# Adap1, ArfGAP with dual PH domains 1, Mus musculus

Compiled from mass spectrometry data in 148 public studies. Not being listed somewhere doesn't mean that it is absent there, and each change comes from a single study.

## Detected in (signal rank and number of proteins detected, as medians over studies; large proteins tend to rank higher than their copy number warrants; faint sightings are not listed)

- mixed forebrain culture [no. 450 of 3300 (1 study)]
- cultured hippocampal neurons [no. 580 of 4400 (1 study)]
- thalamus [no. 860 of 8800 (1 study)]
- prefrontal cortex [no. 760 of 5600 (4 studies, 510 to 910)]
- cortical neurons [no. 900 of 6000 (5 studies, 710 to 2400)]
- brain [no. 880 of 5700 (28 studies, middle half 740 to 1300)]
- cortex [no. 800 of 4200 (3 studies, 750 to 820)]
- primary neurons [no. 1200 of 9200 (1 study)]
- pluripotent stem cells [no. 1100 of 7000 (1 study)]
- hippocampal neurons [no. 1100 of 7300 (2 studies, 1100 to 1200)]
- cerebral cortex [no. 1100 of 6300 (7 studies, 600 to 2000)]
- hippocampus [no. 1100 of 4700 (22 studies, middle half 960 to 1200)]
- motor cortex [no. 730 of 2100 (1 study)]
- striatum [no. 1200 of 4700 (7 studies, 680 to 2100)]
- hypothalamus [no. 1400 of 6200 (4 studies, 1200 to 1700)]
- Purkinje cells [no. 920 of 2600 (1 study)]
- kidney glomerulus [no. 1700 of 8800 (1 study)]
- cortico-hippocampal neurons [no. 1200 of 4000 (1 study)]
- peritoneal macrophages [no. 1700 of 6800 (1 study)]
- cerebellum [no. 1400 of 4800 (6 studies, 810 to 1900)]
- forebrain [no. 1400 of 4700 (2 studies, 880 to 2000)]
- olfactory bulb [no. 1600 of 5200 (2 studies, 1500 to 1700)]
- medial prefrontal cortex [no. 1100 of 2400 (1 study)]
- N9 microglia [no. 1800 of 6300 (1 study)]
- bone marrow neutrophils [no. 1500 of 3800 (2 studies, 1200 to 1700)]
- cultured microglia [no. 2100 of 7000 (1 study)]
- cerebral microvessels [no. 1400 of 2300 (1 study)]
- blood myeloid cells [no. 2300 of 6000 (1 study)]
- preosteoclasts [no. 2200 of 5600 (1 study)]
- midbrain [no. 2200 of 5100 (1 study)]
- lung neutrophils [no. 2000 of 4000 (2 studies, 1900 to 2100)]
- peritoneal exudate cells [no. 2200 of 4700 (1 study)]
- BV-2 cells [no. 2900 of 8100 (1 study)]
- Hoxb8-derived macrophages [no. 2300 of 5100 (2 studies, 2100 to 2500)]
- peritoneal mast cells [no. 2200 of 4700 (1 study)]
- bone marrow-derived macrophages [no. 2700 of 6200 (3 studies, 2600 to 2800)]
- intestine [no. 2800 of 6200 (2 studies, 1500 to 4100)]
- AML cells [no. 2700 of 5600 (1 study)]
- quadriceps muscle [no. 2100 of 3100 (1 study)]
- bone marrow monocytes [no. 2500 of 4100 (1 study)]
- synovial fluid cells [no. 2200 of 3100 (1 study)]
- ileum [no. 3000 of 6100 (1 study)]
- astrocytes [no. 3100 of 6200 (1 study)]
- dentate gyrus [no. 2800 of 4700 (1 study)]
- cytotoxic T cells [no. 3400 of 6800 (3 studies)]
- colon [no. 3600 of 7500 (1 study)]
- Th2 cells [no. 3600 of 7100 (1 study)]
- Hoxb8-derived neutrophils [no. 2700 of 3900 (1 study)]
- kidney [no. 3300 of 5900 (3 studies, 2700 to 3800)]
- activated B cells [no. 4000 of 7800 (2 studies, 3400 to 4600)]
- cortical astrocytes [no. 3600 of 6500 (1 study)]
- microglia [no. 3800 of 6700 (2 studies, 3600 to 3900)]
- bone marrow inflammatory monocytes [no. 3800 of 6700 (1 study)]
- small intestine [no. 3400 of 5200 (1 study)]
- forearm bone [no. 3800 of 6400 (1 study)]
- blood progenitor cells [no. 4400 of 8300 (1 study)]
- bone marrow [no. 4200 of 7600 (2 studies, 3800 to 4700)]
- femur [no. 3900 of 6200 (1 study)]
- B cells [no. 4100 of 7000 (2 studies, 3700 to 4500)]
- adipose tissue [no. 4000 of 6500 (1 study)]
- proximal colon [no. 3800 of 5900 (1 study)]
- pelvis [no. 4000 of 6100 (1 study)]
- hematopoietic progenitor cells [no. 4200 of 6600 (1 study)]
- spleen [no. 4800 of 8300 (3 studies, 3100 to 4900)]
- embryonic stem cells [no. 4500 of 7200 (2 studies, 4400 to 4600)]
- IMG microglial cells [no. 4700 of 7700 (2 studies, 4600 to 4800)]
- large intestine [no. 4700 of 7300 (1 study)]
- kidney tubules [no. 4500 of 6600 (1 study)]
- lung [no. 6600 of 9700 (1 study)]

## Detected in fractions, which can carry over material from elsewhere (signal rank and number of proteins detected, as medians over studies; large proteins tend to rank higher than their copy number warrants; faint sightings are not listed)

- brain, myelin [no. 140 of 1300 (2 studies, 96 to 190)]
- cortical neuron neurites, neurites [no. 460 of 4500 (1 study)]
- brain and spinal cord, myelin [no. 550 of 4400 (1 study)]
- hippocampus, cytosol [no. 840 of 7800 (1 study)]
- cerebral cortex, cytosol [no. 870 of 8200 (1 study)]
- cerebral cortex, synaptosomes [no. 930 of 8100 (1 study)]
- cortical neuron soma, soma [no. 810 of 5800 (1 study)]
- cerebral cortex, synaptoneurosomes [no. 1000 of 8600 (1 study)]
- spinal cord, insoluble fraction [no. 760 of 3800 (1 study)]
- hippocampus, synaptosomes [no. 1300 of 8100 (1 study)]
- inferior colliculus, synaptosome-enriched P2 fraction [no. 1300 of 4700 (1 study)]
- striatum, synaptosomes [no. 1800 of 7800 (1 study)]

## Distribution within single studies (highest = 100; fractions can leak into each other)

- brain 100, kidney 18, liver 15
- cultured microglia 100, BV-2 cells 59, microglia 31
- cerebral cortex 100, hippocampus 75, cerebellum 42
- brain 100, kidney 18, liver 12
- brain 100, heart 48, small intestine 24, kidney 18, down to lung 7

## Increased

- Myc knockout vs control [splenic follicular B cells from mice, sorted and activated in culture with anti-IgM and IL-4 for 24 h]: 1.6× (n=3)
- MYCi361 vs untreated, both activated [primary B cells from mouse lymph nodes]: 1.6× (n=3)
- PD184352 (2 uM) vs no inhibitor, both GP33-stimulated for 24 h [CD8 T cells sorted from lymph nodes of P14 TCR-transgenic mice after in vitro peptide stimulation]: 1.6× (n=3)
- day 3 vs day 0 of reprogramming, wild-type [mouse embryonic fibroblasts and early iPSC colonies during reprogramming with Yamanaka factors]: quantified only in WT day 3 (n=3)
- day 4 neutrophils vs day 0 progenitors, control cells [neutrophils differentiated from mouse Hoxb8 cells for 4 days vs mouse Hoxb8 cell-derived progenitors, before differentiation]: 3.9× (n=3)
- 4 weeks vs 1 week of age [kidney of C57BL/6J mice]: 2.3× (n=10)
- IgE and IL-33 vs untreated [cultured primary mouse mast cells]: 1.6× (n=4)
- P0 vs E17 [neocortex lysate of CD-1 mice]: 3.5× (n=3)
- 4 weeks vs 1 week of age [spleen of C57BL/6J mice]: 2.5× (n=10)
- fluvastatin pre-treatment vs none, both LPS + IL-4 in normal medium [splenic B cells from adult C57BL/6J mice]: 2.1× (n=4)
- pathogenic Th2 (TSLP + anti-GITR) vs classical Th2 polarisation, in HDAC1 knockout cells [in vitro polarised CD4+ T cells from spleen and lymph nodes of mice]: 2.6× (n=4)

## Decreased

- activated vs naive [primary B cells from mouse lymph nodes]: 4× (n=3)
- LPS and IL-4 (24 h) vs naive [CD19+ B cells sorted from lymph nodes of adult C57BL/6 mice]: 2.1× (n=3)
- TLR9 ligand added vs none, in wild-type B cells stimulated with anti-IgM and anti-CD40 [splenic CD23+ B cells from mice, purified and stimulated in vitro]: 1.3× (n=4)
- TLR9 ligand added vs none, in Rock1 knockout B cells stimulated with anti-IgM and anti-CD40 [splenic CD23+ B cells from mice, purified and stimulated in vitro]: 1.5× (n=4)
- anti-CD40 + IL-4 (40 h) vs naive [B cells purified from lymph nodes of adult C57BL/6 mice]: 1.6× (n=3)
- anti-IgM (40 h) vs naive [B cells purified from lymph nodes of adult C57BL/6 mice]: 3.3× (n=3)
- anti-IgM + anti-CD40 (40 h) vs naive [B cells purified from lymph nodes of adult C57BL/6 mice]: 1.6× (n=3)
- anti-IgM + anti-CD40 + IL-4 (40 h) vs naive [B cells purified from lymph nodes of adult C57BL/6 mice]: 5.7× (n=3)
- anti-IgM + IL-4 (40 h) vs naive [B cells purified from lymph nodes of adult C57BL/6 mice]: 8.3× (n=3)
- high-fat diet vs normal chow diet [interscapular brown adipose tissue of mice]: 1.7× (n=4)
- CYLD-deficient vs wild-type, day 3 of reprogramming [mouse embryonic fibroblasts and early iPSC colonies during reprogramming with Yamanaka factors]: 3.7× (n=3)
- CYLD-deficient vs wild-type, day 4 of reprogramming [mouse embryonic fibroblasts and early iPSC colonies during reprogramming with Yamanaka factors]: 2.8× (n=3)
- 48 h of epiblast-like cell induction vs untreated [mouse embryonic stem cells (E14TG2a) differentiated towards epiblast-like cells]: 2.3× (n=4)
- XO vs XX wild type [female 1.8 XX mouse embryonic stem cells]: quantified only in XX wild type (n=6)
- wild-type Citrobacter rodentium infection vs uninfected [intestinal epithelial cells isolated from the colon of mice]: 1.6× (n=2)

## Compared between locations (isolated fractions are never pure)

- brain capillary fraction vs whole brain lysate [Mus musculus]: 7.6× lower (n=4)
- isolated brain endothelial cells vs full brain tissue [Mus musculus]: 10× lower (n=4)
- kidney vs brain [Mus musculus]: 5.5× lower (n=2)
- kidney vs brain [Mus musculus]: 5.8× lower (n=2)
- liver vs brain [Mus musculus]: 6.6× lower (n=2)
- liver vs brain [Mus musculus]: 8.4× lower (n=2)
- pDC vs cDC2 [Mus musculus]: 6.3× lower (n=4)